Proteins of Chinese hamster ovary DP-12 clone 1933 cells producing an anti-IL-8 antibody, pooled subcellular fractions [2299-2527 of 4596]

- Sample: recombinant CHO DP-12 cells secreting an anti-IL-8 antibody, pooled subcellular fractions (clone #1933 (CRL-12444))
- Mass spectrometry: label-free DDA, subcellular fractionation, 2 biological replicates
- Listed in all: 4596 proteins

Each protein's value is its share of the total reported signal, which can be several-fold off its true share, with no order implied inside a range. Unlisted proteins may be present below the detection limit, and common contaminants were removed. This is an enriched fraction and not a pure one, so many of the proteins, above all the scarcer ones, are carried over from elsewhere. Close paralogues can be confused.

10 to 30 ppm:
- Bcl-2 homologous antagonist/killer (Bak1)
- Deoxyhypusine hydroxylase (DOHH)
- Enolase-phosphatase E1 (ENOPH1)
- Transcription and mRNA export factor ENY2 (ENY2)
- Glutamyl-tRNA(Gln) amidotransferase subunit B, mitochondrial (GATB)
- Glutamyl-tRNA(Gln) amidotransferase subunit C, mitochondrial (GATC)
- NHL repeat-containing protein 3 (H671_1g2703)
- Coiled-coil domain-containing protein (H671_1g2804)
- Reticulon-4-interacting protein 1 (H671_2g5727)
- RNA-binding protein 4 (H671_3g10081)
- HIRA-interacting protein 3 (H671_3g9043)
- Ribonuclease P protein subunit like protein (H671_3g9144)
- p21-activated protein kinase-interacting protein 1 (H671_3g9564)
- Target of Myb protein 1 (H671_3g9990)
- Putative tRNA (Uracil-5-)-methyltransferase-like isoform 1 (H671_4g12086)
- Plasminogen activator inhibitor 1 RNA-binding protein (H671_6g15793)
- Tetraspanin (H671_xg19897)
- G patch domain and KOW motif-containing protein (H671_xg20681)
- Synaptosomal-associated protein 23 (I79_000035)
- Calpain-2 catalytic subunit (I79_000054)
- MOSC domain-containing protein 1, mitochondrial (I79_000076)
- RRP15-like protein (I79_000094)
- Zinc finger CCCH domain-containing protein 18 (I79_000237)
- PRA1 family protein (I79_000373)
- Arf-GAP with coiled-coil, ANK repeat and PH domain-containing protein 2 (I79_000610)
- Immature colon carcinoma transcript 1 protein (I79_000944)
- 39S ribosomal protein L37, mitochondrial (I79_001002)
- Protein NipSnap-like 3A (I79_001138)
- Regulator of G-protein signaling 17 (I79_001177)
- Myeloid leukemia factor 2 (I79_001404)
- Protein kinase C delta type (I79_001470)
- Developmentally-regulated GTP-binding protein 2 (I79_001712)
- Histone-lysine N-methyltransferase (I79_001814)
- High affinity cationic amino acid transporter 1 (I79_002091)
- AP-3 complex subunit mu-1 (I79_002181)
- Catechol-O-methyltransferase domain-containing protein 1 (I79_002193)
- RNA-binding protein 34 (I79_002267)
- Exocyst complex component 8 (I79_002293)
- Calcium/calmodulin-dependent protein kinase type 1 (I79_002327)
- Interleukin-1 receptor-associated kinase-like 2 (I79_002353)
- Putative endonuclease FLJ39025-like (I79_002363)
- WD repeat domain phosphoinositide-interacting protein 3 (I79_002446)
- Cullin-1 (I79_002450)
- BET1-like (I79_002478)
- Intersectin-2 (I79_002526)
- Dermal papilla-derived protein 6-like (I79_002771)
- Kinesin-like protein KIF1C (I79_002804)
- Formin-binding protein 4 (I79_002899)
- Abl interactor 2 (I79_003013)
- Protein SCO1-like, mitochondrial (I79_003092)
- Elongator complex protein 4 (I79_003167)
- Anaphase-promoting complex subunit 1 (I79_003456)
- Autophagy-related protein 3 (I79_003524)
- U3 small nucleolar ribonucleoprotein protein IMP3 (I79_003601)
- Tyrosine-protein phosphatase non-receptor type 9 (I79_003604)
- Cytochrome c oxidase polypeptide 7A2, mitochondrial (I79_003716)
- Beta-2-microglobulin (I79_003745)
- RNA polymerase II-associated protein 1 (I79_003818)
- Alpha-aminoadipic semialdehyde dehydrogenase (I79_003937)
- Tripartite motif-containing protein 25 (I79_003959)
- Metaxin-2 (I79_004127)
- Diablo-like, mitochondrial (I79_004311)
- Zinc finger CCHC domain-containing protein 8 (I79_004316)
- Septin-8 (I79_004325)
- Chromobox protein-like 3 (I79_004410)
- Serine/threonine-protein kinase MRCK beta (I79_004682)
- Palladin (I79_004732)
- Uveal autoantigen with coiled-coil domains and ankyrin repeats (I79_004892)
- Coiled-coil domain-containing protein 124 (I79_005116)
- AP-1 complex subunit mu-1 (I79_005177)
- WW domain-binding protein 11 (I79_005254)
- Vacuolar protein sorting-associated protein 13C (I79_005376)
- Four and a half LIM domains protein 2 (I79_005626)
- Intron-binding protein aquarius (I79_005635)
- 39S ribosomal protein L45, mitochondrial (I79_005693)
- Phosphatidylinositol-5-phosphate 4-kinase type-2 beta (I79_005705)
- Transcription initiation factor IIE subunit beta (I79_005763)
- Serine palmitoyltransferase 2 (I79_005787)
- 39S ribosomal protein L4, mitochondrial (I79_005891)
- Fibronectin type III domain-containing protein 3B (I79_005935)
- Calpastatin (I79_006176)
- Glia maturation factor beta (I79_006250)
- rRNA adenine N(6)-methyltransferase (I79_006369)
- Aminoacylase-1A (I79_006592)
- Mannose-1-phosphate guanyltransferase beta (I79_006647)
- Acylamino-acid-releasing enzyme (I79_006652)
- ER degradation-enhancing alpha-mannosidase-like 3 (I79_007146)
- tRNA (guanine(26)-N(2))-dimethyltransferase (I79_007152)
- Trafficking protein particle complex subunit 3 (I79_007197)
- NudC domain-containing protein 2 (I79_007220)
- E3 ubiquitin-protein ligase (I79_007495)
- Acetyl-coenzyme A synthetase, cytoplasmic (I79_007503)
- Arf-GAP with GTPase, ANK repeat and PH domain-containing protein 3 (I79_007686)
- 39S ribosomal protein L27, mitochondrial (I79_007779)
- mRNA export factor (I79_007844)
- Hydroxyacylglutathione hydrolase, mitochondrial (I79_007947)
- Metaxin-1 (I79_007998)
- Interleukin enhancer-binding factor 2 (I79_008061)
- Gephyrin (I79_008157)
- MICOS complex subunit MIC13 (I79_008201)
- tRNA-dihydrouridine(47) synthase (I79_008209)
- tRNA (guanine(26)-N(2))-dimethyltransferase (I79_008355)
- Disintegrin and metalloproteinase domain-containing protein 23 (I79_008596)
- EH domain-binding protein 1 (I79_008643)
- Baculoviral IAP repeat-containing protein 6 (I79_009103)
- RNA helicase (I79_009408)
- Translocon-associated protein subunit beta (I79_009623)
- Protein C20orf11-like (I79_009871)
- Vacuolar protein-sorting-associated protein 36 (I79_010081)
- Histone deacetylase (I79_010219)
- Translocation protein SEC62 (I79_010306)
- Protein transport protein Sec61 subunit alpha isoform 1 (I79_010384)
- Lysophosphatidylcholine acyltransferase 4 (I79_010433)
- NEFA-interacting nuclear protein NIP30 (I79_010479)
- Eukaryotic translation initiation factor 3 subunit K (I79_010751)
- Glyceraldehyde-3-phosphate dehydrogenase (I79_010962)
- Muscle-related coiled-coil protein (I79_010995)
- Gamma-tubulin complex component (I79_011081)
- Cold shock domain-containing protein E1 (I79_011222)
- Coiled-coil domain-containing protein 12 (I79_011303)
- Plasma membrane calcium-transporting ATPase 1 (I79_011367)
- Nucleolar transcription factor 1 (I79_011588)
- Signal transducer and activator of transcription (I79_011713)
- OTU domain-containing protein 6B (I79_011780)
- Tissue alpha-L-fucosidase (I79_012074)
- Histone deacetylase (I79_012269)
- Protein numb-like (I79_012294)
- Uncharacterized aarF domain-containing protein kinase 4 (I79_012405)
- U1 small nuclear ribonucleoprotein A (I79_012406)
- Exosome complex exonuclease RRP42 (I79_012552)
- RUN and FYVE domain-containing protein 1 (I79_012578)
- Suprabasin (I79_012808)
- Arfaptin-1 (I79_012999)
- Valyl-tRNA synthetase, mitochondrial (I79_013147)
- Serine/threonine-protein phosphatase 2A 56 kDa regulatory subunit delta isoform (I79_013332)
- Mitochondrial inner membrane protein OXA1L (I79_013393)
- SPRY domain-containing protein 4 (I79_013481)
- SECIS-binding protein 2-like (I79_013548)
- Nuclear migration protein nudC (I79_013747)
- Protein TFG (I79_013796)
- Host cell factor (I79_013956)
- Host cell factor (I79_013957)
- Cullin-2 (I79_014042)
- Tuftelin-interacting protein 11 (I79_014142)
- Homocysteine-responsive endoplasmic reticulum-resident ubiquitin-like domain member 2 protein (I79_014215)
- Kinesin-like protein KIF16B (I79_014249)
- WW domain-binding protein 2 (I79_014332)
- A-kinase anchor protein 2 (I79_014530)
- Lysosomal Pro-X carboxypeptidase (I79_014595)
- Glutaredoxin-2, mitochondrial (I79_014649)
- THO complex subunit 1 (I79_014746)
- Pleckstrin-likey domain-containing family O member 2 (I79_014768)
- Down syndrome critical region protein 3-like (I79_014893)
- Cell division protein kinase 4 (I79_015205)
- Autophagy-related protein 9 (I79_015310)
- U3 small nucleolar ribonucleoprotein protein IMP4 (I79_015660)
- Peptidyl-prolyl cis-trans isomerase SDCCAG10 (I79_015703)
- ADP-ribosylation factor GTPase-activating protein 3 (I79_015845)
- WAS protein family-like 1 (I79_016319)
- Golgin subfamily A member 2 (I79_016484)
- Heat shock factor protein 4 (I79_016513)
- Protein FAM65A (I79_016532)
- Testis anion transporter 1 (I79_016606)
- Myc-induced nuclear antigen (I79_016901)
- WD repeat-containing protein 91 (I79_016932)
- Myosin-VI (I79_016946)
- TBC1 domain family member 10A (I79_017087)
- Disks large-like 3 (I79_017215)
- Isochorismatase domain-containing protein 1 (I79_017303)
- Nucleosome-binding protein 1 (I79_017309)
- Putative cysteinyl-tRNA synthetase, mitochondrial (I79_017359)
- Rho guanine nucleotide exchange factor 7 (I79_017365)
- Dr1-associated corepressor (I79_017601)
- Mitochondrial import receptor subunit TOM22-like (I79_017634)
- Protein NipSnap-like 2 (I79_017663)
- TraB domain-containing protein (I79_017744)
- CCR4-NOT transcription complex subunit 1 (I79_017776)
- DNA-directed RNA polymerases I, II, and III subunit RPABC3 (I79_017801)
- Myeloid-associated differentiation marker (I79_017842)
- Protein-serine/threonine kinase (I79_018180)
- 39S ribosomal protein L20, mitochondrial (I79_018208)
- Inositol monophosphatase (I79_018324)
- Adaptin ear-binding coat-associated protein 1 (I79_018439)
- Insulin-like growth factor-binding protein 4 (I79_018789)
- Serine/threonine-protein phosphatase 5 (I79_018843)
- Leucine-rich repeat and calponin-likey domain-containing protein 4 (I79_018974)
- Protein FAM54B (I79_019016)
- Protein transport protein Sec16A (I79_019275)
- [Pyruvate dehydrogenase [acetyl-transferring]]-phosphatase 2, mitochondrial (I79_019365)
- GTP-binding protein era-like (I79_019623)
- MACRO domain-containing protein 1 (I79_019737)
- GTPase-activating protein and VPS9 domain-containing protein 1 (I79_019943)
- EMILIN-2 (I79_019976)
- Protein DDI1-like 2 (I79_020092)
- Ribosomal RNA processing protein 1-like B (I79_020184)
- Signal transducer and activator of transcription (I79_020201)
- Copine-3 (I79_020210)
- Signal peptidase complex catalytic subunit SEC11 (I79_020273)
- 39S ribosomal protein L48, mitochondrial (I79_020376)
- Gamma-tubulin complex component 2 (I79_020657)
- Cysteine-rich protein 1 (I79_020780)
- NADH dehydrogenase [ubiquinone] 1 alpha subcomplex assembly factor 3 (I79_020864)
- Acetyl-CoA carboxylase 1 (I79_021198)
- Atlastin-3 (I79_021367)
- UPF0505 protein C16orf62-like (I79_021511)
- Tudor and KH domain-containing protein (I79_021838)
- Transmembrane protein 109 (I79_021946)
- Arf-GAP domain and FG repeats-containing protein 1 (I79_022042)
- Arginyl-tRNA--protein transferase 1 (I79_022223)
- Phosphopantothenate--cysteine ligase (I79_022280)
- Tyrosyl-tRNA synthetase, mitochondrial (I79_022296)
- Ubiquitin-associated and SH3 domain-containing protein B (I79_022663)
- Transmembrane protein 33 (I79_022816)
- Cytosolic purine 5-nucleotidase (I79_022903)
- Glycosyltransferase 8 domain-containing protein 3 (I79_023280)
- Epithelial chloride channel protein (I79_023486)
- Methylosome protein 50 (I79_023569)
- Mitofusin-2 (I79_023614)
- Gastric intrinsic factor (I79_023744)
- Acyl carrier protein (I79_023776)
- 39S ribosomal protein L44, mitochondrial (I79_023783)
- DENN domain-containing protein 4C (I79_023810)
- Structural maintenance of chromosomes protein 3 (I79_023826)
- Nucleotide-binding protein-like (I79_023919)
- Adenylyl-sulfate kinase (I79_024353)
- UPF0586 protein C9orf41-like (I79_024686)
- NADH dehydrogenase [ubiquinone] 1 beta subcomplex subunit 9 (I79_025116)
- Swi5-dependent recombination DNA repair protein 1 homolog (I79_025393)
- Pre-mRNA-processing-splicing factor 8 (I79_025881)